**FTN_0182 (ATP-binding cassette (ABC) superfamily protein) in Francisella tularensis**

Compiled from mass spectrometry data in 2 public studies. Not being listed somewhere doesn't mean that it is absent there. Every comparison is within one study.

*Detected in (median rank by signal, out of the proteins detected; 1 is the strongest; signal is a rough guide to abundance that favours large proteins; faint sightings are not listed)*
* cultured cells [no. 720 of 1300 (1 study)]

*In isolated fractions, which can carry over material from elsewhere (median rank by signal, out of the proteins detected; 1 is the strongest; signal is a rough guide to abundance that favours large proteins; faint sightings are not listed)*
* cultured cells, membranes [no. 310 of 1100 (1 study)]

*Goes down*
* lpxD1 null mutant vs wild type, both at 18 °C, in membrane-enriched fraction of Francisella tularensis subsp. novicida U112 cultures: 1.6-fold (n=3)
* lpxD1 null mutant vs wild type, both at 21 °C, in membrane-enriched fraction of Francisella tularensis subsp. novicida U112 cultures: 1.5-fold (n=3)